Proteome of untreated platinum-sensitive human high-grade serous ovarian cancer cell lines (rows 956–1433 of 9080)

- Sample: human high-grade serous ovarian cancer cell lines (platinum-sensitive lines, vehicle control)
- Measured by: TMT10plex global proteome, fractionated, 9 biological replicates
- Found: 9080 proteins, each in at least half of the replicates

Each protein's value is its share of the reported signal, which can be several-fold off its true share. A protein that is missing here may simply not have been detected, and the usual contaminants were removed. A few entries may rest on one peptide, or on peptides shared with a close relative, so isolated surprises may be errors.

rank,gene,name,abundance (%)
956,APEX1,DNA repair nuclease/redox regulator APEX1,0.024
957,MTHFD2,"Bifunctional methylenetetrahydrofolate dehydrogenase/cyclohydrolase, mitochondrial",0.024
958,FMC1,Protein FMC1 homolog,0.024
959,ARMT1,Damage-control phosphatase ARMT1,0.024
960,ACTR1A,Alpha-centractin,0.024
961,RPL12,Large ribosomal subunit protein uL11,0.024
962,ELP1,Elongator complex protein 1,0.024
963,SET,Protein SET,0.024
964,CLASP1,CLIP-associating protein 1,0.024
965,RPRD2,Regulation of nuclear pre-mRNA domain-containing protein 2,0.024
966,CBR1,Carbonyl reductase [NADPH] 1,0.024
967,AP1B1,AP-1 complex subunit beta-1,0.024
968,YBX1,Y-box-binding protein 1,0.024
969,UNC45A,Protein unc-45 homolog A,0.024
970,TPM2,Tropomyosin beta chain,0.024
971,PKN2,Serine/threonine-protein kinase N2,0.024
972,SLC25A13,"Electrogenic aspartate/glutamate antiporter SLC25A13, mitochondrial",0.024
973,RAD23B,UV excision repair protein RAD23 homolog B,0.024
974,PACSIN2,Protein kinase C and casein kinase substrate in neurons protein 2,0.024
975,PRDX4,Peroxiredoxin-4,0.024
976,RRM2,Ribonucleoside-diphosphate reductase subunit M2,0.024
977,PPP2R2A,Serine/threonine-protein phosphatase 2A 55 kDa regulatory subunit B alpha isoform,0.024
978,TWF1,Twinfilin-1,0.024
979,SHTN1,Shootin-1,0.024
980,CDC73,Parafibromin,0.024
981,WDHD1,WD repeat and HMG-box DNA-binding protein 1,0.024
982,WNK1,Serine/threonine-protein kinase WNK1,0.024
983,CTR9,RNA polymerase-associated protein CTR9 homolog,0.024
984,DIAPH3,Protein diaphanous homolog 3,0.024
985,ELAVL1,ELAV-like protein 1,0.024
986,CHD8,Chromodomain-helicase-DNA-binding protein 8,0.024
987,C3,Complement C3,0.024
988,ELAC2,Zinc phosphodiesterase ELAC protein 2,0.024
989,TANC1,Protein TANC1,0.024
990,ARFGEF2,Brefeldin A-inhibited guanine nucleotide-exchange protein 2,0.024
991,INPPL1,"Phosphatidylinositol 3,4,5-trisphosphate 5-phosphatase 2",0.024
992,SCYL1,N-terminal kinase-like protein,0.024
993,NOL11,Nucleolar protein 11,0.024
994,S100A11,Protein S100-A11,0.024
995,UTP6,U3 small nucleolar RNA-associated protein 6 homolog,0.024
996,KIF4A,Chromosome-associated kinesin KIF4A,0.024
997,PRPS2,Ribose-phosphate pyrophosphokinase 2,0.024
998,PSMA4,Proteasome subunit alpha type-4,0.024
999,RAP1GDS1,Rap1 GTPase-GDP dissociation stimulator 1,0.024
1000,PAICS,Bifunctional phosphoribosylaminoimidazole carboxylase/phosphoribosylaminoimidazole succinocarboxamide synthetase,0.024
1001,IDH2,"Isocitrate dehydrogenase [NADP], mitochondrial",0.024
1002,ARHGDIA,Rho GDP-dissociation inhibitor 1,0.024
1003,CPNE3,Copine-3,0.024
1004,UBE2N,Ubiquitin-conjugating enzyme E2 N,0.024
1005,PPME1,Protein phosphatase methylesterase 1,0.024
1006,NARS1,"Asparagine--tRNA ligase, cytoplasmic",0.024
1007,AGPS,"Alkyldihydroxyacetonephosphate synthase, peroxisomal",0.024
1008,LRRC40,Leucine-rich repeat-containing protein 40,0.024
1009,BSG,Basigin,0.024
1010,RTRAF,"RNA transcription, translation and transport factor protein",0.024
1011,SEC23A,Protein transport protein Sec23A,0.024
1012,SEC63,Translocation protein SEC63 homolog,0.023
1013,PYCR1,"Pyrroline-5-carboxylate reductase 1, mitochondrial",0.023
1014,ATP1B3,Sodium/potassium-transporting ATPase subunit beta-3,0.023
1015,HSD17B10,3-hydroxyacyl-CoA dehydrogenase type-2,0.023
1016,USP48,Ubiquitin carboxyl-terminal hydrolase 48,0.023
1017,ITPR3,"Inositol 1,4,5-trisphosphate-gated calcium channel ITPR3",0.023
1018,NOP14,Nucleolar protein 14,0.023
1019,MYO1D,Unconventional myosin-Id,0.023
1020,NOL6,Nucleolar protein 6,0.023
1021,SNX5,Sorting nexin-5,0.023
1022,NOC3L,Nucleolar complex protein 3 homolog,0.023
1023,ALYREF,THO complex subunit 4,0.023
1024,NSDHL,"Sterol-4-alpha-carboxylate 3-dehydrogenase, decarboxylating",0.023
1025,RBM25,RNA-binding protein 25,0.023
1026,WDR36,WD repeat-containing protein 36,0.023
1027,DDX19B,ATP-dependent RNA helicase DDX19B,0.023
1028,CALM1,CALM_HUMAN Calmodulin,0.023
1029,RPL18,Large ribosomal subunit protein eL18,0.023
1030,KIAA1217,Sickle tail protein homolog,0.023
1031,CYCS,Cytochrome c,0.023
1032,CPSF2,Cleavage and polyadenylation specificity factor subunit 2,0.023
1033,DDX56,Probable ATP-dependent RNA helicase DDX56,0.023
1034,TTLL12,Tubulin--tyrosine ligase-like protein 12,0.023
1035,CWF19L1,CWF19-like protein 1,0.023
1036,MYL9,Myosin regulatory light polypeptide 9,0.023
1037,ATAD2,ATPase family AAA domain-containing protein 2,0.023
1038,TBCE,Tubulin-specific chaperone E,0.023
1039,RPS11,Small ribosomal subunit protein uS17,0.023
1040,UPF2,Regulator of nonsense transcripts 2,0.023
1041,CKAP4,Cytoskeleton-associated protein 4,0.023
1042,ALDH1B1,"Aldehyde dehydrogenase X, mitochondrial",0.023
1043,PI4KA,J3KN10_HUMAN Phosphatidylinositol 4-kinase alpha,0.023
1044,KIF15,Kinesin-like protein KIF15,0.023
1045,COLGALT1,Procollagen galactosyltransferase 1,0.023
1046,SRPRA,Signal recognition particle receptor subunit alpha,0.023
1047,PALM2AKAP2,PALM2-AKAP2 fusion protein,0.023
1048,SLC25A12,"Electrogenic aspartate/glutamate antiporter SLC25A12, mitochondrial",0.023
1049,PSMD4,26S proteasome non-ATPase regulatory subunit 4,0.023
1050,PSME2,Proteasome activator complex subunit 2,0.023
1051,NCOR2,Nuclear receptor corepressor 2,0.023
1052,ATP5F1C,"ATP synthase F(1) complex subunit gamma, mitochondrial",0.023
1053,MMS19,MMS19 nucleotide excision repair protein homolog,0.023
1054,RASAL2,Ras GTPase-activating protein nGAP,0.023
1055,LPP,Lipoma-preferred partner,0.023
1056,NLRP2,"NACHT, LRR and PYD domains-containing protein 2",0.023
1057,ACAD9,"Complex I assembly factor ACAD9, mitochondrial",0.023
1058,RCC1,Regulator of chromosome condensation,0.023
1059,DDOST,Dolichyl-diphosphooligosaccharide--protein glycosyltransferase 48 kDa subunit,0.023
1060,RAB7A,Ras-related protein Rab-7a,0.023
1061,ARAP1,"Arf-GAP with Rho-GAP domain, ANK repeat and PH domain-containing protein 1",0.023
1062,ITGA6,Integrin alpha-6,0.023
1063,OBSL1,Obscurin-like protein 1,0.023
1064,CYB5R3,NADH-cytochrome b5 reductase 3,0.023
1065,GRIPAP1,GRIP1-associated protein 1,0.023
1066,RBM39,RNA-binding protein 39,0.023
1067,CMPK1,UMP-CMP kinase,0.023
1068,USP10,Ubiquitin carboxyl-terminal hydrolase 10,0.023
1069,EIF3F,Eukaryotic translation initiation factor 3 subunit F,0.023
1070,PPP1CC,Serine/threonine-protein phosphatase PP1-gamma catalytic subunit,0.023
1071,P4HA2,Prolyl 4-hydroxylase subunit alpha-2,0.023
1072,SUGT1,Protein SGT1 homolog,0.023
1073,SRGAP1,SLIT-ROBO Rho GTPase-activating protein 1,0.023
1074,MTR,Methionine synthase,0.023
1075,SEC23B,Protein transport protein Sec23B,0.023
1076,ITGB4,Integrin beta-4,0.023
1077,NUP107,Nuclear pore complex protein Nup107,0.023
1078,INTS1,Integrator complex subunit 1,0.023
1079,ATP13A1,Endoplasmic reticulum transmembrane helix translocase,0.023
1080,WASHC2A,WASH complex subunit 2A,0.023
1081,SQOR,"Sulfide:quinone oxidoreductase, mitochondrial",0.023
1082,SUCLG1,"Succinate--CoA ligase [ADP/GDP-forming] subunit alpha, mitochondrial",0.023
1083,TBL3,Transducin beta-like protein 3,0.023
1084,TRIP13,Pachytene checkpoint protein 2 homolog,0.023
1085,ACAT1,"Acetyl-CoA acetyltransferase, mitochondrial",0.023
1086,ZC3H15,Zinc finger CCCH domain-containing protein 15,0.023
1087,RPS18,Small ribosomal subunit protein uS13,0.023
1088,CLPTM1,Putative lipid scramblase CLPTM1,0.023
1089,ACTL6A,Actin-like protein 6A,0.023
1090,BCAR1,Breast cancer anti-estrogen resistance protein 1,0.023
1091,LAMA3,Laminin subunit alpha-3,0.023
1092,GET3,ATPase GET3,0.022
1093,PMPCA,Mitochondrial-processing peptidase subunit alpha,0.022
1094,NUP54,Nucleoporin p54,0.022
1095,RABEP1,Rab GTPase-binding effector protein 1,0.022
1096,INTS3,Integrator complex subunit 3,0.022
1097,SLTM,SAFB-like transcription modulator,0.022
1098,GLRX3,Glutaredoxin-3,0.022
1099,LTN1,E3 ubiquitin-protein ligase listerin,0.022
1100,CPSF3,Cleavage and polyadenylation specificity factor subunit 3,0.022
1101,ENAH,Protein enabled homolog,0.022
1102,UBE3C,Ubiquitin-protein ligase E3C,0.022
1103,NXF1,Nuclear RNA export factor 1,0.022
1104,HP1BP3,Heterochromatin protein 1-binding protein 3,0.022
1105,PDLIM1,PDZ and LIM domain protein 1,0.022
1106,PTPN12,Tyrosine-protein phosphatase non-receptor type 12,0.022
1107,BIN1,Myc box-dependent-interacting protein 1,0.022
1108,RAB11FIP1,Rab11 family-interacting protein 1,0.022
1109,PES1,Pescadillo homolog,0.022
1110,MYO18A,Unconventional myosin-XVIIIa,0.022
1111,RPL27,Large ribosomal subunit protein eL27,0.022
1112,RPS5,Small ribosomal subunit protein uS7,0.022
1113,PCF11,Pre-mRNA cleavage complex 2 protein Pcf11,0.022
1114,ME2,"NAD-dependent malic enzyme, mitochondrial",0.022
1115,DDX47,Probable ATP-dependent RNA helicase DDX47,0.022
1116,APP,Amyloid-beta precursor protein,0.022
1117,ATP5PD,"ATP synthase peripheral stalk subunit d, mitochondrial",0.022
1118,RPL14,Large ribosomal subunit protein eL14,0.022
1119,DAZAP1,DAZ-associated protein 1,0.022
1120,GNAS,Guanine nucleotide-binding protein G(s) subunit alpha isoforms XLas,0.022
1121,CRYZ,Quinone oxidoreductase,0.022
1122,CARMIL1,F-actin-uncapping protein LRRC16A,0.022
1123,FKBP3,Peptidyl-prolyl cis-trans isomerase FKBP3,0.022
1124,DDX10,Probable ATP-dependent RNA helicase DDX10,0.022
1125,USP36,Ubiquitin carboxyl-terminal hydrolase 36,0.022
1126,PSAP,Prosaposin,0.022
1127,COPS4,COP9 signalosome complex subunit 4,0.022
1128,PELP1,"Proline-, glutamic acid- and leucine-rich protein 1",0.022
1129,WASHC4,WASH complex subunit 4,0.022
1130,PWP2,Periodic tryptophan protein 2 homolog,0.022
1131,NDUFS2,"NADH dehydrogenase [ubiquinone] iron-sulfur protein 2, mitochondrial",0.022
1132,NLN,"Neurolysin, mitochondrial",0.022
1133,CTSC,Dipeptidyl peptidase 1,0.022
1134,RPL11,Large ribosomal subunit protein uL5,0.022
1135,SHROOM3,Protein Shroom3,0.022
1136,EIF3G,Eukaryotic translation initiation factor 3 subunit G,0.022
1137,SACM1L,Phosphatidylinositol-3-phosphatase SAC1,0.022
1138,TMED2,Transmembrane emp24 domain-containing protein 2,0.022
1139,PSME1,Proteasome activator complex subunit 1,0.022
1140,AKAP13,A-kinase anchor protein 13,0.022
1141,RPL15,Large ribosomal subunit protein eL15,0.022
1142,TXNL1,Thioredoxin-like protein 1,0.022
1143,SAFB2,Scaffold attachment factor B2,0.022
1144,SEC16A,Protein transport protein Sec16A,0.022
1145,RPL13,Large ribosomal subunit protein eL13,0.022
1146,PRDX3,"Thioredoxin-dependent peroxide reductase, mitochondrial",0.022
1147,TRIM25,E3 ubiquitin/ISG15 ligase TRIM25,0.022
1148,TNPO2,Transportin-2,0.022
1149,GRSF1,G-rich sequence factor 1,0.022
1150,PRMT3,Protein arginine N-methyltransferase 3,0.022
1151,ACAT2,"Acetyl-CoA acetyltransferase, cytosolic",0.022
1152,DNTTIP2,Deoxynucleotidyltransferase terminal-interacting protein 2,0.022
1153,GTF3C4,General transcription factor 3C polypeptide 4,0.022
1154,HELLS,Lymphoid-specific helicase,0.022
1155,VBP1,Prefoldin subunit 3,0.022
1156,RPL31,Large ribosomal subunit protein eL31,0.022
1157,NXN,Nucleoredoxin,0.022
1158,ALDH9A1,4-trimethylaminobutyraldehyde dehydrogenase,0.022
1159,BPNT1,"3'(2'),5'-bisphosphate nucleotidase 1",0.022
1160,EPCAM,Epithelial cell adhesion molecule,0.022
1161,PSMA3,Proteasome subunit alpha type-3,0.022
1162,CDV3,Protein CDV3 homolog,0.022
1163,WAPL,Wings apart-like protein homolog,0.022
1164,ANKLE2,Ankyrin repeat and LEM domain-containing protein 2,0.022
1165,PTPN23,Tyrosine-protein phosphatase non-receptor type 23,0.021
1166,SAMHD1,Deoxynucleoside triphosphate triphosphohydrolase SAMHD1,0.021
1167,DARS2,"Aspartate--tRNA ligase, mitochondrial",0.021
1168,NEMF,Ribosome quality control complex subunit NEMF,0.021
1169,RAB11B,Ras-related protein Rab-11B,0.021
1170,GPHN,Gephyrin,0.021
1171,TUBGCP2,Gamma-tubulin complex component 2,0.021
1172,IMPDH1,Inosine-5'-monophosphate dehydrogenase 1,0.021
1173,MRPL15,Large ribosomal subunit protein uL15m,0.021
1174,MOGS,Mannosyl-oligosaccharide glucosidase,0.021
1175,MCMBP,Mini-chromosome maintenance complex-binding protein,0.021
1176,ADK,Adenosine kinase,0.021
1177,NAA25,"N-alpha-acetyltransferase 25, NatB auxiliary subunit",0.021
1178,SF3A3,Splicing factor 3A subunit 3,0.021
1179,AFG2A,ATPase family gene 2 protein homolog A,0.021
1180,ROCK1,Rho-associated protein kinase 1,0.021
1181,XPOT,Exportin-T,0.021
1182,SNX6,Sorting nexin-6,0.021
1183,COPS2,COP9 signalosome complex subunit 2,0.021
1184,ERO1A,ERO1-like protein alpha,0.021
1185,ARHGAP5,Rho GTPase-activating protein 5,0.021
1186,IVL,Involucrin,0.021
1187,UACA,Uveal autoantigen with coiled-coil domains and ankyrin repeats,0.021
1188,ANKRD17,Ankyrin repeat domain-containing protein 17,0.021
1189,ANXA4,Annexin A4,0.021
1190,PDIA5,Protein disulfide-isomerase A5,0.021
1191,PSMD14,26S proteasome non-ATPase regulatory subunit 14,0.021
1192,PAPOLA,G3XAH6_HUMAN Poly(A) polymerase alpha,0.021
1193,NAA50,N-alpha-acetyltransferase 50,0.021
1194,HERC4,Probable E3 ubiquitin-protein ligase HERC4,0.021
1195,RAB18,Ras-related protein Rab-18,0.021
1196,PGAM4,Probable phosphoglycerate mutase 4,0.021
1197,TXLNA,Alpha-taxilin,0.021
1198,POFUT1,GDP-fucose protein O-fucosyltransferase 1,0.021
1199,RAD21,Double-strand-break repair protein rad21 homolog,0.021
1200,PARP4,Protein mono-ADP-ribosyltransferase PARP4,0.021
1201,ATXN10,Ataxin-10,0.021
1202,PSMA7,Proteasome subunit alpha type-7,0.021
1203,NOL10,Nucleolar protein 10,0.021
1204,HIBCH,"3-hydroxyisobutyryl-CoA hydrolase, mitochondrial",0.021
1205,PITPNB,Phosphatidylinositol transfer protein beta isoform,0.021
1206,CASK,Peripheral plasma membrane protein CASK,0.021
1207,PBK,Lymphokine-activated killer T-cell-originated protein kinase,0.021
1208,RALY,RNA-binding protein Raly,0.021
1209,METAP1,Methionine aminopeptidase 1,0.021
1210,GPKOW,G-patch domain and KOW motifs-containing protein,0.021
1211,VPS4B,Vacuolar protein sorting-associated protein 4B,0.021
1212,PPP2R1B,Serine/threonine-protein phosphatase 2A 65 kDa regulatory subunit A beta isoform,0.021
1213,CDK11B,Cyclin-dependent kinase 11B,0.021
1214,AP1G1,AP-1 complex subunit gamma-1,0.021
1215,BZW2,eIF5-mimic protein 1,0.021
1216,PCMT1,Protein-L-isoaspartate(D-aspartate) O-methyltransferase,0.021
1217,PLIN3,Perilipin-3,0.021
1218,PXN,Paxillin,0.021
1219,DDX20,Probable ATP-dependent RNA helicase DDX20,0.021
1220,KPNA4,Importin subunit alpha-3,0.021
1221,NT5C2,Cytosolic purine 5'-nucleotidase,0.021
1222,SCAF11,Protein SCAF11,0.021
1223,BOP1,Ribosome biogenesis protein BOP1,0.021
1224,BAG6,Large proline-rich protein BAG6,0.021
1225,DOCK5,Dedicator of cytokinesis protein 5,0.021
1226,TRIM33,E3 ubiquitin-protein ligase TRIM33,0.021
1227,EPHA2,Ephrin type-A receptor 2,0.021
1228,BAG3,BAG family molecular chaperone regulator 3,0.021
1229,HMGCS1,"Hydroxymethylglutaryl-CoA synthase, cytoplasmic",0.021
1230,SOD2,"Superoxide dismutase [Mn], mitochondrial",0.021
1231,ANKFY1,Rabankyrin-5,0.021
1232,RIC8A,Chaperone Ric-8A,0.021
1233,ASAP2,"Arf-GAP with SH3 domain, ANK repeat and PH domain-containing protein 2",0.021
1234,PARP14,Protein mono-ADP-ribosyltransferase PARP14,0.021
1235,EIF3H,Eukaryotic translation initiation factor 3 subunit H,0.021
1236,HSDL2,Hydroxysteroid dehydrogenase-like protein 2,0.021
1237,PRDX5,"Peroxiredoxin-5, mitochondrial",0.021
1238,POLA1,DNA polymerase alpha catalytic subunit,0.021
1239,ZNF185,Zinc finger protein 185,0.021
1240,VASP,Vasodilator-stimulated phosphoprotein,0.021
1241,BLMH,Bleomycin hydrolase,0.021
1242,CLPX,"ATP-dependent clpX-like chaperone, mitochondrial",0.021
1243,THOP1,Thimet oligopeptidase,0.02
1244,CYFIP1,Cytoplasmic FMR1-interacting protein 1,0.02
1245,SCEL,Sciellin,0.02
1246,MICAL3,[F-actin]-monooxygenase MICAL3,0.02
1247,STXBP3,Syntaxin-binding protein 3,0.02
1248,RHOC,Rho-related GTP-binding protein RhoC,0.02
1249,AIMP1,Aminoacyl tRNA synthase complex-interacting multifunctional protein 1,0.02
1250,NCAPH,Condensin complex subunit 2,0.02
1251,PSMB5,Proteasome subunit beta type-5,0.02
1252,KPNA1,Importin subunit alpha-5,0.02
1253,COPS3,COP9 signalosome complex subunit 3,0.02
1254,GALNT7,N-acetylgalactosaminyltransferase 7,0.02
1255,RBBP4,Histone-binding protein RBBP4,0.02
1256,TBC1D9B,TBC1 domain family member 9B,0.02
1257,PSMD7,26S proteasome non-ATPase regulatory subunit 7,0.02
1258,GEMIN4,Gem-associated protein 4,0.02
1259,FHL2,Four and a half LIM domains protein 2,0.02
1260,UTP15,U3 small nucleolar RNA-associated protein 15 homolog,0.02
1261,DHX57,Putative ATP-dependent RNA helicase DHX57,0.02
1262,SCRIB,Protein scribble homolog,0.02
1263,RANBP6,Ran-binding protein 6,0.02
1264,POLRMT,"DNA-directed RNA polymerase, mitochondrial",0.02
1265,PRP4K,Serine/threonine-protein kinase PRP4 homolog,0.02
1266,LAS1L,Ribosomal biogenesis protein LAS1L,0.02
1267,RFC5,Replication factor C subunit 5,0.02
1268,CYFIP2,Cytoplasmic FMR1-interacting protein 2,0.02
1269,DNAJB1,DnaJ homolog subfamily B member 1,0.02
1270,PPIH,Peptidyl-prolyl cis-trans isomerase H,0.02
1271,SWAP70,Switch-associated protein 70,0.02
1272,IQGAP2,Ras GTPase-activating-like protein IQGAP2,0.02
1273,GOT1,"Aspartate aminotransferase, cytoplasmic",0.02
1274,OTUB1,Ubiquitin thioesterase OTUB1,0.02
1275,NCOR1,Nuclear receptor corepressor 1,0.02
1276,STAT6,Signal transducer and activator of transcription 6,0.02
1277,COMT,Catechol O-methyltransferase,0.02
1278,LIG3,DNA ligase 3,0.02
1279,RPAP3,RNA polymerase II-associated protein 3,0.02
1280,TK1,"Thymidine kinase, cytosolic",0.02
1281,BCLAF1,Bcl-2-associated transcription factor 1,0.02
1282,H3C1,Histone H3.1,0.02
1283,BTAF1,TATA-binding protein-associated factor 172,0.02
1284,LAMA5,Laminin subunit alpha-5,0.02
1285,TRIP10,Cdc42-interacting protein 4,0.02
1286,COPS5,COP9 signalosome complex subunit 5,0.02
1287,SCFD1,Sec1 family domain-containing protein 1,0.02
1288,PICALM,Phosphatidylinositol-binding clathrin assembly protein,0.02
1289,TATDN1,Deoxyribonuclease TATDN1,0.02
1290,MALT1,Mucosa-associated lymphoid tissue lymphoma translocation protein 1,0.02
1291,SKIC3,Superkiller complex protein 3,0.02
1292,CD44,CD44 antigen,0.02
1293,RAC1,Ras-related C3 botulinum toxin substrate 1,0.02
1294,METAP2,Methionine aminopeptidase 2,0.02
1295,MED12,Mediator of RNA polymerase II transcription subunit 12,0.02
1296,DENND4C,DENN domain-containing protein 4C,0.02
1297,PLCB3,"1-phosphatidylinositol 4,5-bisphosphate phosphodiesterase beta-3",0.02
1298,PATJ,InaD-like protein,0.02
1299,CTNNBL1,Beta-catenin-like protein 1,0.02
1300,ZW10,Centromere/kinetochore protein zw10 homolog,0.02
1301,ALDH2,"Aldehyde dehydrogenase, mitochondrial",0.02
1302,MAPRE1,Microtubule-associated protein RP/EB family member 1,0.02
1303,UFL1,E3 UFM1-protein ligase 1,0.02
1304,VAV2,Guanine nucleotide exchange factor VAV2,0.02
1305,MAGED2,Melanoma-associated antigen D2,0.02
1306,GPRIN1,G protein-regulated inducer of neurite outgrowth 1,0.02
1307,RUFY1,RUN and FYVE domain-containing protein 1,0.02
1308,DIP2B,Disco-interacting protein 2 homolog B,0.02
1309,ATP2B1,Plasma membrane calcium-transporting ATPase 1,0.02
1310,ETFA,"Electron transfer flavoprotein subunit alpha, mitochondrial",0.02
1311,GSR,"Glutathione reductase, mitochondrial",0.02
1312,EIF4G3,Eukaryotic translation initiation factor 4 gamma 3,0.02
1313,EPB41L1,Band 4.1-like protein 1,0.02
1314,RPS19,Small ribosomal subunit protein eS19,0.02
1315,GYS1,"Glycogen [starch] synthase, muscle",0.02
1316,TFB2M,"Dimethyladenosine transferase 2, mitochondrial",0.02
1317,VPS26A,Vacuolar protein sorting-associated protein 26A,0.02
1318,CEMIP2,Cell surface hyaluronidase CEMIP2,0.02
1319,AK4,"Adenylate kinase 4, mitochondrial",0.02
1320,CPT1A,"Carnitine O-palmitoyltransferase 1, liver isoform",0.02
1321,EIF2AK2,"Interferon-induced, double-stranded RNA-activated protein kinase",0.02
1322,CDK2,Cyclin-dependent kinase 2,0.02
1323,ANXA11,Annexin A11,0.02
1324,EIF3M,Eukaryotic translation initiation factor 3 subunit M,0.02
1325,LUZP1,Leucine zipper protein 1,0.02
1326,PDPR,"Pyruvate dehydrogenase phosphatase regulatory subunit, mitochondrial",0.02
1327,USP34,Ubiquitin carboxyl-terminal hydrolase 34,0.02
1328,PRPF4,U4/U6 small nuclear ribonucleoprotein Prp4,0.02
1329,AHCYL2,Adenosylhomocysteinase 3,0.019
1330,KHDRBS1,"KH domain-containing, RNA-binding, signal transduction-associated protein 1",0.019
1331,GAPVD1,GTPase-activating protein and VPS9 domain-containing protein 1,0.019
1332,AP2A2,AP-2 complex subunit alpha-2,0.019
1333,DLG1,Disks large homolog 1,0.019
1334,DNAJB11,DnaJ homolog subfamily B member 11,0.019
1335,ILK,Scaffold protein ILK,0.019
1336,WDR82,WD repeat-containing protein 82,0.019
1337,STXBP2,Syntaxin-binding protein 2,0.019
1338,PSMB3,Proteasome subunit beta type-3,0.019
1339,DNAJC8,DnaJ homolog subfamily C member 8,0.019
1340,LRRC47,Leucine-rich repeat-containing protein 47,0.019
1341,GLO1,Lactoylglutathione lyase,0.019
1342,DLST,"Dihydrolipoyllysine-residue succinyltransferase component of 2-oxoglutarate dehydrogenase complex, mitochondrial",0.019
1343,TXNDC5,Thioredoxin domain-containing protein 5,0.019
1344,XAB2,Pre-mRNA-splicing factor SYF1,0.019
1345,ATXN2,Ataxin-2,0.019
1346,KIF1B,Kinesin-like protein KIF1B,0.019
1347,MTAP,S-methyl-5'-thioadenosine phosphorylase,0.019
1348,MAGOHB,Protein mago nashi homolog 2,0.019
1349,PNPLA6,Patatin-like phospholipase domain-containing protein 6,0.019
1350,CSNK2A1,Casein kinase II subunit alpha,0.019
1351,PRPF3,U4/U6 small nuclear ribonucleoprotein Prp3,0.019
1352,ISYNA1,Inositol-3-phosphate synthase 1,0.019
1353,LMAN1,Protein ERGIC-53,0.019
1354,DDX54,ATP-dependent RNA helicase DDX54,0.019
1355,EXOC2,Exocyst complex component 2,0.019
1356,MRPS22,Small ribosomal subunit protein mS22,0.019
1357,SORD,Sorbitol dehydrogenase,0.019
1358,DNM3,Dynamin-3,0.019
1359,WBP11,WW domain-binding protein 11,0.019
1360,TXNDC12,Thioredoxin domain-containing protein 12,0.019
1361,SEPTIN6,Septin-6,0.019
1362,ARHGEF2,Rho guanine nucleotide exchange factor 2,0.019
1363,KRI1,Protein KRI1 homolog,0.019
1364,IGF2BP1,Insulin-like growth factor 2 mRNA-binding protein 1,0.019
1365,ZMYND8,MYND-type zinc finger-containing chromatin reader ZMYND8,0.019
1366,LSG1,Large subunit GTPase 1 homolog,0.019
1367,GRB2,Growth factor receptor-bound protein 2,0.019
1368,DLAT,"Dihydrolipoyllysine-residue acetyltransferase component of pyruvate dehydrogenase complex, mitochondrial",0.019
1369,H2AX,Histone H2AX,0.019
1370,ASL,Argininosuccinate lyase,0.019
1371,PYCR2,Pyrroline-5-carboxylate reductase 2,0.019
1372,TRNT1,"CCA tRNA nucleotidyltransferase 1, mitochondrial",0.019
1373,STK24,Serine/threonine-protein kinase 24,0.019
1374,MRE11,Double-strand break repair protein MRE11,0.019
1375,NOC2L,Nucleolar complex protein 2 homolog,0.019
1376,FN1,Fibronectin,0.019
1377,ANAPC1,Anaphase-promoting complex subunit 1,0.019
1378,RPL19,Large ribosomal subunit protein eL19,0.019
1379,THOC1,THO complex subunit 1,0.019
1380,DBT,"Lipoamide acyltransferase component of branched-chain alpha-keto acid dehydrogenase complex, mitochondrial",0.019
1381,ASAP1,"Arf-GAP with SH3 domain, ANK repeat and PH domain-containing protein 1",0.019
1382,FNBP1L,Formin-binding protein 1-like,0.019
1383,ATP6V1H,V-type proton ATPase subunit H,0.019
1384,SPART,Spartin,0.019
1385,TTC27,Tetratricopeptide repeat protein 27,0.019
1386,CIP2A,Protein CIP2A,0.019
1387,PPA2,"Inorganic pyrophosphatase 2, mitochondrial",0.019
1388,CCDC47,PAT complex subunit CCDC47,0.019
1389,ESF1,ESF1 homolog,0.019
1390,TMEM43,Transmembrane protein 43,0.019
1391,AASDHPPT,L-aminoadipate-semialdehyde dehydrogenase-phosphopantetheinyl transferase,0.019
1392,FMR1,Fragile X messenger ribonucleoprotein 1,0.019
1393,NMD3,60S ribosomal export protein NMD3,0.019
1394,UBQLN2,Ubiquilin-2,0.019
1395,TARS2,"Threonine--tRNA ligase, mitochondrial",0.019
1396,AK2,"Adenylate kinase 2, mitochondrial",0.019
1397,UBE3A,Ubiquitin-protein ligase E3A,0.019
1398,GNAI2,Guanine nucleotide-binding protein G(i) subunit alpha-2,0.019
1399,PFDN2,Prefoldin subunit 2,0.019
1400,MCCC2,"Methylcrotonoyl-CoA carboxylase beta chain, mitochondrial",0.019
1401,POLR1E,DNA-directed RNA polymerase I subunit RPA49,0.019
1402,TBL2,Transducin beta-like protein 2,0.019
1403,PSMD8,26S proteasome non-ATPase regulatory subunit 8,0.019
1404,FKBP5,Peptidyl-prolyl cis-trans isomerase FKBP5,0.019
1405,HOOK1,Protein Hook homolog 1,0.019
1406,CDK13,Cyclin-dependent kinase 13,0.019
1407,STK10,Serine/threonine-protein kinase 10,0.019
1408,ESYT2,Extended synaptotagmin-2,0.019
1409,UBE2V2,Ubiquitin-conjugating enzyme E2 variant 2,0.019
1410,STT3A,Dolichyl-diphosphooligosaccharide--protein glycosyltransferase subunit STT3A,0.019
1411,KIF23,Kinesin-like protein KIF23,0.019
1412,CHD1,Chromodomain-helicase-DNA-binding protein 1,0.019
1413,SCRN1,Secernin-1,0.019
1414,CUL5,Cullin-5,0.019
1415,PMPCB,Mitochondrial-processing peptidase subunit beta,0.019
1416,MKLN1,Muskelin,0.019
1417,ADAM10,Disintegrin and metalloproteinase domain-containing protein 10,0.019
1418,NAPG,Gamma-soluble NSF attachment protein,0.019
1419,WDR75,WD repeat-containing protein 75,0.019
1420,GTF2F2,General transcription factor IIF subunit 2,0.019
1421,UQCRC1,"Cytochrome b-c1 complex subunit 1, mitochondrial",0.019
1422,P3H2,Prolyl 3-hydroxylase 2,0.019
1423,IDH3B,"Isocitrate dehydrogenase [NAD] subunit beta, mitochondrial",0.019
1424,TIPRL,TIP41-like protein,0.019
1425,FLOT1,Flotillin-1,0.019
1426,DAP3,Small ribosomal subunit protein mS29,0.019
1427,NCAPD3,Condensin-2 complex subunit D3,0.019
1428,PGM3,Phosphoacetylglucosamine mutase,0.019
1429,PSMB1,Proteasome subunit beta type-1,0.019
1430,KIF20B,Kinesin-like protein KIF20B,0.019
1431,MAPKAPK2,MAP kinase-activated protein kinase 2,0.019
1432,GNB2,Guanine nucleotide-binding protein G(I)/G(S)/G(T) subunit beta-2,0.019
1433,OSBPL8,Oxysterol-binding protein-related protein 8,0.018